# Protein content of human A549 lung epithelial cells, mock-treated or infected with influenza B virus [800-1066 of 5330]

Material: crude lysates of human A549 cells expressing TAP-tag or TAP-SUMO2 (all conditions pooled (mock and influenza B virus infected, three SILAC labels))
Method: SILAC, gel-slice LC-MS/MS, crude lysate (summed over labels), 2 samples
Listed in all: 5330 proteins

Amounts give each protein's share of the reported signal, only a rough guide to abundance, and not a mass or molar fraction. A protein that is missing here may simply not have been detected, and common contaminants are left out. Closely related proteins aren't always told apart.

| Rank | Gene name | Protein name | Abundance (ppm) | Detected in |
| --- | --- | --- | --- | --- |
| 800 | SEC31A | Protein transport protein Sec31A | 150 | 2/2 |
| 801 | CARS1 | Cysteine--tRNA ligase, cytoplasmic | 150 | 2/2 |
| 802 | RPL21 | Large ribosomal subunit protein eL21 | 150 | 2/2 |
| 803 | LONP1 | Lon protease homolog, mitochondrial | 150 | 2/2 |
| 804 | SNRPB/SNRPN | Small nuclear ribonucleoprotein-associated proteins B and B' | 150 | 2/2 |
| 805 | DIAPH1 | Protein diaphanous homolog 1 | 150 | 2/2 |
| 806 | NDUFS3 | NADH dehydrogenase [ubiquinone] iron-sulfur protein 3, mitochondrial | 150 | 2/2 |
| 807 | CAPZA1 | F-actin-capping protein subunit alpha-1 | 150 | 2/2 |
| 808 | AP2A2 | AP-2 complex subunit alpha-2 | 150 | 2/2 |
| 809 | TARDBP | TAR DNA-binding protein 43 | 150 | 2/2 |
| 810 | SRM | Spermidine synthase | 150 | 2/2 |
| 811 | MARCKS | Myristoylated alanine-rich C-kinase substrate | 150 | 2/2 |
| 812 | TNKS1BP1 | 182 kDa tankyrase-1-binding protein | 150 | 2/2 |
| 813 | NAP1L4 | Nucleosome assembly protein 1-like 4 | 150 | 2/2 |
| 814 | SMC3 | Structural maintenance of chromosomes protein 3 | 150 | 2/2 |
| 815 | TPM2 | Tropomyosin beta chain | 150 | 2/2 |
| 816 | ELAC2 | Zinc phosphodiesterase ELAC protein 2 | 150 | 2/2 |
| 817 | CLPTM1 | Putative lipid scramblase CLPTM1 | 150 | 2/2 |
| 818 | EIF3G | Eukaryotic translation initiation factor 3 subunit G | 150 | 2/2 |
| 819 | AP1G1 | AP-1 complex subunit gamma-1 | 140 | 2/2 |
| 820 | FAM120A | Constitutive coactivator of PPAR-gamma-like protein 1 | 140 | 2/2 |
| 821 | USP14 | Ubiquitin carboxyl-terminal hydrolase 14 | 140 | 2/2 |
| 822 | NCKAP1 | Nck-associated protein 1 | 140 | 2/2 |
| 823 | PELP1 | Proline-, glutamic acid- and leucine-rich protein 1 | 140 | 2/2 |
| 824 | RPS26/RPS26P11 | Small ribosomal subunit protein eS26 | 140 | 2/2 |
| 825 | TPD52L2 | Tumor protein D54 | 140 | 2/2 |
| 826 | SQOR | Sulfide:quinone oxidoreductase, mitochondrial | 140 | 2/2 |
| 827 | CNTN1 | Contactin-1 | 140 | 2/2 |
| 828 | PAFAH1B2 | Platelet-activating factor acetylhydrolase IB subunit alpha2 | 140 | 2/2 |
| 829 | EML4 | Echinoderm microtubule-associated protein-like 4 | 140 | 2/2 |
| 830 | MPRIP | Myosin phosphatase Rho-interacting protein | 140 | 2/2 |
| 831 | MRPL11 | Large ribosomal subunit protein uL11m | 140 | 2/2 |
| 832 | UGP2 | UTP--glucose-1-phosphate uridylyltransferase | 140 | 2/2 |
| 833 | DBN1 | Drebrin | 140 | 2/2 |
| 834 | ATP5PD | ATP synthase peripheral stalk subunit d, mitochondrial | 140 | 2/2 |
| 835 | POLD1 | DNA polymerase delta catalytic subunit | 140 | 2/2 |
| 836 | EFHD2 | EF-hand domain-containing protein D2 | 140 | 2/2 |
| 837 | ANXA8L1 | Annexin A8-like protein 1 | 140 | 2/2 |
| 838 | IFIT3 | Interferon-induced protein with tetratricopeptide repeats 3 | 140 | 2/2 |
| 839 | NUDT5 | ADP-sugar pyrophosphatase | 140 | 2/2 |
| 840 | RCC2 | Protein RCC2 | 140 | 2/2 |
| 841 | ALDH3A2 | Aldehyde dehydrogenase family 3 member A2 | 140 | 2/2 |
| 842 | DHX30 | ATP-dependent RNA helicase DHX30 | 140 | 2/2 |
| 843 | RAB21 | Ras-related protein Rab-21 | 140 | 2/2 |
| 844 | ARPC1B | Actin-related protein 2/3 complex subunit 1B | 140 | 2/2 |
| 845 | ATXN2L | Ataxin-2-like protein | 140 | 2/2 |
| 846 | SCRIB | Protein scribble homolog | 140 | 2/2 |
| 847 | EIF5 | Eukaryotic translation initiation factor 5 | 140 | 2/2 |
| 848 | KPNA4 | Importin subunit alpha-3 | 140 | 2/2 |
| 849 | ALDH9A1 | 4-trimethylaminobutyraldehyde dehydrogenase | 140 | 2/2 |
| 850 | CYB5R3 | NADH-cytochrome b5 reductase 3 | 140 | 2/2 |
| 851 | PYGL | Glycogen phosphorylase, liver form | 140 | 2/2 |
| 852 | CALU | Calumenin | 140 | 2/2 |
| 853 | ADSS2 | Adenylosuccinate synthetase isozyme 2 | 140 | 2/2 |
| 854 | TXNL1 | Thioredoxin-like protein 1 | 140 | 2/2 |
| 855 | PRPF6 | Pre-mRNA-processing factor 6 | 140 | 2/2 |
| 856 | DDX42 | ATP-dependent RNA helicase DDX42 | 140 | 2/2 |
| 857 | NLRP2 | NACHT, LRR and PYD domains-containing protein 2 | 140 | 2/2 |
| 858 | PRRC2C | Protein PRRC2C | 140 | 2/2 |
| 859 | SAR1A | Small COPII coat GTPase SAR1A | 140 | 2/2 |
| 860 | DTYMK | Thymidylate kinase | 140 | 2/2 |
| 861 | RPL32 | Large ribosomal subunit protein eL32 | 140 | 2/2 |
| 862 | EIF2A | Eukaryotic translation initiation factor 2A | 140 | 2/2 |
| 863 | HMOX1 | Heme oxygenase 1 | 140 | 2/2 |
| 864 | NCAPG | Condensin complex subunit 3 | 140 | 2/2 |
| 865 | SUPT5H | Transcription elongation factor SPT5 | 140 | 2/2 |
| 866 | BUB3 | Mitotic checkpoint protein BUB3 | 130 | 2/2 |
| 867 | CLTA | Clathrin light chain A | 130 | 2/2 |
| 868 | HECTD1 | E3 ubiquitin-protein ligase HECTD1 | 130 | 2/2 |
| 869 | PMM2 | Phosphomannomutase 2 | 130 | 2/2 |
| 870 | ACAA2 | 3-ketoacyl-CoA thiolase, mitochondrial | 130 | 2/2 |
| 871 | MSH2 | DNA mismatch repair protein Msh2 | 130 | 2/2 |
| 872 | RPS6KA3 | Ribosomal protein S6 kinase alpha-3 | 130 | 2/2 |
| 873 | TECR | Very-long-chain enoyl-CoA reductase | 130 | 2/2 |
| 874 | ALDH1B1 | Aldehyde dehydrogenase X, mitochondrial | 130 | 2/2 |
| 875 | GNB2 | Guanine nucleotide-binding protein G(I)/G(S)/G(T) subunit beta-2 | 130 | 2/2 |
| 876 | UBE2V1 | Ubiquitin-conjugating enzyme E2 variant 1 | 130 | 2/2 |
| 877 | CYC1 | Cytochrome c1, heme protein, mitochondrial | 130 | 2/2 |
| 878 | CLIP1 | CAP-Gly domain-containing linker protein 1 | 130 | 2/2 |
| 879 | SNRPA | U1 small nuclear ribonucleoprotein A | 130 | 2/2 |
| 880 | STAT3 | Signal transducer and activator of transcription 3 | 130 | 2/2 |
| 881 | HMGCS1 | Hydroxymethylglutaryl-CoA synthase, cytoplasmic | 130 | 2/2 |
| 882 | SKP1 | S-phase kinase-associated protein 1 | 130 | 2/2 |
| 883 | PPA2 | Inorganic pyrophosphatase 2, mitochondrial | 130 | 2/2 |
| 884 | LGALS3 | Galectin-3 | 130 | 2/2 |
| 885 | LRRFIP1 | Leucine-rich repeat flightless-interacting protein 1 | 130 | 2/2 |
| 886 | HCFC1 | Host cell factor 1 | 130 | 2/2 |
| 887 | PHGDH | D-3-phosphoglycerate dehydrogenase | 130 | 2/2 |
| 888 | ACTR1A | Alpha-centractin | 130 | 2/2 |
| 889 | RPL34 | Large ribosomal subunit protein eL34 | 130 | 2/2 |
| 890 | GCLC | Glutamate--cysteine ligase catalytic subunit | 130 | 2/2 |
| 891 | LRRC47 | Leucine-rich repeat-containing protein 47 | 130 | 2/2 |
| 892 | ATP5PB | ATP synthase peripheral stalk subunit b, mitochondrial | 130 | 2/2 |
| 893 | BLVRA | Biliverdin reductase A | 130 | 2/2 |
| 894 | TSN | Translin | 130 | 2/2 |
| 895 | BAZ1B | Tyrosine-protein kinase BAZ1B | 130 | 2/2 |
| 896 | ADSL | Adenylosuccinate lyase | 130 | 2/2 |
| 897 | PDLIM7 | PDZ and LIM domain protein 7 | 130 | 2/2 |
| 898 | TOMM40 | Mitochondrial import receptor subunit TOM40 homolog | 130 | 2/2 |
| 899 | DNAJC7 | DnaJ homolog subfamily C member 7 | 130 | 2/2 |
| 900 | TMOD3 | Tropomodulin-3 | 130 | 2/2 |
| 901 | XPO5 | Exportin-5 | 130 | 2/2 |
| 902 | DEK | Protein DEK | 130 | 2/2 |
| 903 | SART3 | Spliceosome associated factor 3, U4/U6 recycling protein | 130 | 2/2 |
| 904 | CNP | 2',3'-cyclic-nucleotide 3'-phosphodiesterase | 130 | 2/2 |
| 905 | NRDC | Nardilysin | 130 | 2/2 |
| 906 | SEC23IP | SEC23-interacting protein | 130 | 2/2 |
| 907 | GTSE1 | G2 and S phase-expressed protein 1 | 120 | 2/2 |
| 908 | SUB1 | Activated RNA polymerase II transcriptional coactivator p15 | 120 | 2/2 |
| 909 | SRC | Proto-oncogene tyrosine-protein kinase Src | 120 | 2/2 |
| 910 | ANP32E | Acidic leucine-rich nuclear phosphoprotein 32 family member E | 120 | 2/2 |
| 911 | PSMB6 | Proteasome subunit beta type-6 | 120 | 2/2 |
| 912 | NCBP1 | Nuclear cap-binding protein subunit 1 | 120 | 2/2 |
| 913 | COPE | Coatomer subunit epsilon | 120 | 2/2 |
| 914 | PITPNB | Phosphatidylinositol transfer protein beta isoform | 120 | 2/2 |
| 915 | PGAM5 | Serine/threonine-protein phosphatase PGAM5, mitochondrial | 120 | 2/2 |
| 916 | NUP214 | Nuclear pore complex protein Nup214 | 120 | 2/2 |
| 917 | CLIC4 | Chloride intracellular channel protein 4 | 120 | 2/2 |
| 918 | PDHA1 | Pyruvate dehydrogenase E1 component subunit alpha, somatic form, mitochondrial | 120 | 2/2 |
| 919 | PDHB | Pyruvate dehydrogenase E1 component subunit beta, mitochondrial | 120 | 2/2 |
| 920 | UBE2M | NEDD8-conjugating enzyme Ubc12 | 120 | 2/2 |
| 921 | UBE2L3 | Ubiquitin-conjugating enzyme E2 L3 | 120 | 2/2 |
| 922 | EIF3K | Eukaryotic translation initiation factor 3 subunit K | 120 | 2/2 |
| 923 | NUP133 | Nuclear pore complex protein Nup133 | 120 | 2/2 |
| 924 | UBE2I | SUMO-conjugating enzyme UBC9 | 120 | 2/2 |
| 925 | DNAAF5 | Dynein axonemal assembly factor 5 | 120 | 2/2 |
| 926 | FTH1 | Ferritin heavy chain | 120 | 2/2 |
| 927 | ECI1 | Enoyl-CoA delta isomerase 1, mitochondrial | 120 | 2/2 |
| 928 | SMARCA1 | SWI/SNF-related matrix-associated actin-dependent regulator of chromatin subfamily A member 1 | 120 | 2/2 |
| 929 | LPP | Lipoma-preferred partner | 120 | 2/2 |
| 930 | NAXE | NAD(P)H-hydrate epimerase | 120 | 2/2 |
| 931 | RCC1 | Regulator of chromosome condensation | 120 | 2/2 |
| 932 | ACOT1/ACOT2 | Acyl-coenzyme A thioesterase 1 | 120 | 2/2 |
| 933 | PCMT1 | Protein-L-isoaspartate(D-aspartate) O-methyltransferase | 120 | 2/2 |
| 934 | FAF2 | FAS-associated factor 2 | 120 | 2/2 |
| 935 | PSMD7 | 26S proteasome non-ATPase regulatory subunit 7 | 120 | 2/2 |
| 936 | RAD50 | DNA repair protein RAD50 | 120 | 2/2 |
| 937 | PPP1CB | Serine/threonine-protein phosphatase PP1-beta catalytic subunit | 120 | 2/2 |
| 938 | PSMF1 | Proteasome inhibitor PI31 subunit | 120 | 2/2 |
| 939 | G3BP2 | Ras GTPase-activating protein-binding protein 2 | 120 | 2/2 |
| 940 | LIG1 | DNA ligase 1 | 120 | 2/2 |
| 941 | NDUFS2 | NADH dehydrogenase [ubiquinone] iron-sulfur protein 2, mitochondrial | 120 | 2/2 |
| 942 | SEC24C | Protein transport protein Sec24C | 120 | 2/2 |
| 943 | ERGIC1 | Endoplasmic reticulum-Golgi intermediate compartment protein 1 | 120 | 2/2 |
| 944 | TCERG1 | Transcription elongation regulator 1 | 120 | 2/2 |
| 945 | MESD | LRP chaperone MESD | 120 | 2/2 |
| 946 | PRKAR1A | cAMP-dependent protein kinase type I-alpha regulatory subunit | 120 | 2/2 |
| 947 | EIF2AK2 | Interferon-induced, double-stranded RNA-activated protein kinase | 120 | 2/2 |
| 948 | NOLC1 | Nucleolar and coiled-body phosphoprotein 1 | 120 | 2/2 |
| 949 | RAB14 | Ras-related protein Rab-14 | 120 | 2/2 |
| 950 | DHX29 | ATP-dependent RNA helicase DHX29 | 120 | 2/2 |
| 951 | TMX1 | Thioredoxin-related transmembrane protein 1 | 120 | 2/2 |
| 952 | AIMP1 | Aminoacyl tRNA synthase complex-interacting multifunctional protein 1 | 120 | 2/2 |
| 953 | MAP4K4 | Mitogen-activated protein kinase kinase kinase kinase 4 | 120 | 2/2 |
| 954 | DYNC1LI1 | Cytoplasmic dynein 1 light intermediate chain 1 | 120 | 2/2 |
| 955 | MX1 | Interferon-induced GTP-binding protein Mx1 | 120 | 2/2 |
| 956 | IDH3A | Isocitrate dehydrogenase [NAD] subunit alpha, mitochondrial | 110 | 2/2 |
| 957 | RCN1 | Reticulocalbin-1 | 110 | 2/2 |
| 958 | UBAP2L | Ubiquitin-associated protein 2-like | 110 | 2/2 |
| 959 | DNAJC9 | DnaJ homolog subfamily C member 9 | 110 | 2/2 |
| 960 | PNPT1 | Polyribonucleotide nucleotidyltransferase 1, mitochondrial | 110 | 2/2 |
| 961 | AIMP2 | Aminoacyl tRNA synthase complex-interacting multifunctional protein 2 | 110 | 2/2 |
| 962 | CHORDC1 | Cysteine and histidine-rich domain-containing protein 1 | 110 | 2/2 |
| 963 | H1-5 | Histone H1.5 | 110 | 2/2 |
| 964 | SBDS | Ribosome maturation protein SBDS | 110 | 2/2 |
| 965 | UMPS | Uridine 5'-monophosphate synthase | 110 | 2/2 |
| 966 | NIPSNAP1 | Protein NipSnap homolog 1 | 110 | 2/2 |
| 967 | USO1 | General vesicular transport factor p115 | 110 | 2/2 |
| 968 | NLN | Neurolysin, mitochondrial | 110 | 2/2 |
| 969 | ESYT2 | Extended synaptotagmin-2 | 110 | 2/2 |
| 970 | CUL4B | Cullin-4B | 110 | 2/2 |
| 971 | RPL36AL/RPL36A | Ribosomal protein eL42-like | 110 | 2/2 |
| 972 | RBM39 | RNA-binding protein 39 | 110 | 2/2 |
| 973 | SRPRB | Signal recognition particle receptor subunit beta | 110 | 2/2 |
| 974 | OAS3 | 2'-5'-oligoadenylate synthase 3 | 110 | 2/2 |
| 975 | ELOB | Elongin-B | 110 | 2/2 |
| 976 | SNX1 | Sorting nexin-1 | 110 | 2/2 |
| 977 | OAT | Ornithine aminotransferase, mitochondrial | 110 | 2/2 |
| 978 | THOC2 | THO complex subunit 2 | 110 | 2/2 |
| 979 | CDC42BPB | Serine/threonine-protein kinase MRCK beta | 110 | 2/2 |
| 980 | NT5C2 | Cytosolic purine 5'-nucleotidase | 110 | 2/2 |
| 981 | CSNK2B | Casein kinase II subunit beta | 110 | 2/2 |
| 982 | NUP210 | Nuclear pore membrane glycoprotein 210 | 110 | 2/2 |
| 983 | PNPO | Pyridoxine-5'-phosphate oxidase | 110 | 2/2 |
| 984 | TRIM4 | E3 ubiquitin-protein ligase TRIM4 | 110 | 2/2 |
| 985 | TBRG4 | FAST kinase domain-containing protein 4 | 110 | 2/2 |
| 986 | RSU1 | Ras suppressor protein 1 | 110 | 2/2 |
| 987 | UQCRFS1/UQCRFS1P1 | Cytochrome b-c1 complex subunit Rieske, mitochondrial | 110 | 2/2 |
| 988 | UTRN | Utrophin | 110 | 2/2 |
| 989 | EEA1 | Early endosome antigen 1 | 110 | 2/2 |
| 990 | BZW2 | eIF5-mimic protein 1 | 110 | 2/2 |
| 991 | OGDH | 2-oxoglutarate dehydrogenase complex component E1 | 110 | 2/2 |
| 992 | SRSF5 | Serine/arginine-rich splicing factor 5 | 110 | 2/2 |
| 993 | BOP1 | Ribosome biogenesis protein BOP1 | 110 | 2/2 |
| 994 | MAPK1 | Mitogen-activated protein kinase 1 | 110 | 2/2 |
| 995 | NMT1 | Glycylpeptide N-tetradecanoyltransferase 1 | 110 | 2/2 |
| 996 | ABCF1 | ATP-binding cassette sub-family F member 1 | 110 | 2/2 |
| 997 | NSF | Vesicle-fusing ATPase | 110 | 2/2 |
| 998 | RBBP4 | Histone-binding protein RBBP4 | 110 | 2/2 |
| 999 | SUCLG2 | Succinate--CoA ligase [GDP-forming] subunit beta, mitochondrial | 110 | 2/2 |
| 1000 | EMG1 | Ribosomal RNA small subunit methyltransferase NEP1 | 110 | 2/2 |
| 1001 | GALNT2 | Polypeptide N-acetylgalactosaminyltransferase 2 | 110 | 2/2 |
| 1002 | AP3B1 | AP-3 complex subunit beta-1 | 110 | 2/2 |
| 1003 | NPM3 | Nucleoplasmin-3 | 110 | 2/2 |
| 1004 | ANKFY1 | Rabankyrin-5 | 110 | 2/2 |
| 1005 | ACIN1 | Apoptotic chromatin condensation inducer in the nucleus | 110 | 2/2 |
| 1006 | AP3D1 | AP-3 complex subunit delta-1 | 110 | 2/2 |
| 1007 | ME2 | NAD-dependent malic enzyme, mitochondrial | 110 | 2/2 |
| 1008 | VASP | Vasodilator-stimulated phosphoprotein | 110 | 2/2 |
| 1009 | SARNP | SAP domain-containing ribonucleoprotein | 110 | 2/2 |
| 1010 | FUBP3 | Far upstream element-binding protein 3 | 110 | 2/2 |
| 1011 | DCTPP1 | dCTP pyrophosphatase 1 | 110 | 2/2 |
| 1012 | EPHA2 | Ephrin type-A receptor 2 | 110 | 2/2 |
| 1013 | SERPINB6 | Serpin B6 | 110 | 2/2 |
| 1014 | NUP160 | Nuclear pore complex protein Nup160 | 110 | 2/2 |
| 1015 | GNAS | Guanine nucleotide-binding protein G(s) subunit alpha isoforms short | 110 | 2/2 |
| 1016 | FANCI | Fanconi anemia group I protein | 110 | 2/2 |
| 1017 | CBX5 | Chromobox protein homolog 5 | 110 | 2/2 |
| 1018 | SYNE1 | Nesprin-1 | 110 | 2/2 |
| 1019 | U2SURP | U2 snRNP-associated SURP motif-containing protein | 110 | 2/2 |
| 1020 | MYO18A | Unconventional myosin-XVIIIa | 110 | 2/2 |
| 1021 | NCEH1 | Neutral cholesterol ester hydrolase 1 | 100 | 2/2 |
| 1022 | CCAR1 | Cell division cycle and apoptosis regulator protein 1 | 100 | 2/2 |
| 1023 | SEPTIN11 | Septin-11 | 100 | 2/2 |
| 1024 | ATL3 | Atlastin-3 | 100 | 2/2 |
| 1025 | TFG | Protein TFG | 100 | 2/2 |
| 1026 | SAFB2 | Scaffold attachment factor B2 | 100 | 2/2 |
| 1027 | EMD | Emerin | 100 | 2/2 |
| 1028 | WDR45 | WD repeat domain phosphoinositide-interacting protein 4 | 100 | 1/2 |
| 1029 | ARHGEF1 | Rho guanine nucleotide exchange factor 1 | 100 | 2/2 |
| 1030 | DOCK5 | Dedicator of cytokinesis protein 5 | 100 | 2/2 |
| 1031 | ILK | Scaffold protein ILK | 100 | 2/2 |
| 1032 | SARS1 | Serine--tRNA ligase, cytoplasmic | 100 | 2/2 |
| 1033 | CDC5L | Cell division cycle 5-like protein | 100 | 2/2 |
| 1034 | FHL2 | Four and a half LIM domains protein 2 | 100 | 2/2 |
| 1035 | EDC4 | Enhancer of mRNA-decapping protein 4 | 100 | 2/2 |
| 1036 | CBX3 | Chromobox protein homolog 3 | 100 | 2/2 |
| 1037 | ACAT2 | Acetyl-CoA acetyltransferase, cytosolic | 100 | 2/2 |
| 1038 | ABCF2 | ATP-binding cassette sub-family F member 2 | 100 | 2/2 |
| 1039 | CNBP | CCHC-type zinc finger nucleic acid binding protein | 100 | 2/2 |
| 1040 | UTP20 | Small subunit processome component 20 homolog | 100 | 2/2 |
| 1041 | NDUFV1 | NADH dehydrogenase [ubiquinone] flavoprotein 1, mitochondrial | 100 | 2/2 |
| 1042 | DNMT1 | DNA (cytosine-5)-methyltransferase 1 | 100 | 2/2 |
| 1043 | ACP1 | Low molecular weight phosphotyrosine protein phosphatase | 100 | 2/2 |
| 1044 | SYMPK | Symplekin | 100 | 2/2 |
| 1045 | CALD1 | Caldesmon | 100 | 2/2 |
| 1046 | SLK | STE20-like serine/threonine-protein kinase | 100 | 2/2 |
| 1047 | KLC1 | Kinesin light chain 1 | 100 | 2/2 |
| 1048 | HTATIP2 | Protein HTATIP2 | 100 | 2/2 |
| 1049 | VPS29 | Vacuolar protein sorting-associated protein 29 | 100 | 2/2 |
| 1050 | TPP2 | Tripeptidyl-peptidase 2 | 100 | 2/2 |
| 1051 | EFL1 | Elongation factor-like GTPase 1 | 100 | 2/2 |
| 1052 | H0YC42 | Tumor protein D52 | 99 | 2/2 |
| 1053 | RPL29 | Large ribosomal subunit protein eL29 | 99 | 2/2 |
| 1054 | SF3A3 | Splicing factor 3A subunit 3 | 99 | 2/2 |
| 1055 | FDPS | Farnesyl pyrophosphate synthase | 99 | 2/2 |
| 1056 | EIF1AX/EIF1AY | Eukaryotic translation initiation factor 1A, X-chromosomal | 99 | 2/2 |
| 1057 | ARF4 | ADP-ribosylation factor 4 | 99 | 2/2 |
| 1058 | PABPC4 | Polyadenylate-binding protein 4 | 99 | 2/2 |
| 1059 | PLAA | Phospholipase A-2-activating protein | 99 | 2/2 |
| 1060 | CFL2 | Cofilin-2 | 98 | 2/2 |
| 1061 | SOD2 | Superoxide dismutase [Mn], mitochondrial | 98 | 2/2 |
| 1062 | SRP14 | Signal recognition particle 14 kDa protein | 98 | 2/2 |
| 1063 | PFDN5 | Prefoldin subunit 5 | 98 | 2/2 |
| 1064 | ITGAV | Integrin alpha-V | 98 | 2/2 |
| 1065 | DECR1 | 2,4-dienoyl-CoA reductase [(3E)-enoyl-CoA-producing], mitochondrial | 98 | 2/2 |
| 1066 | SEC13 | Protein SEC13 homolog | 98 | 2/2 |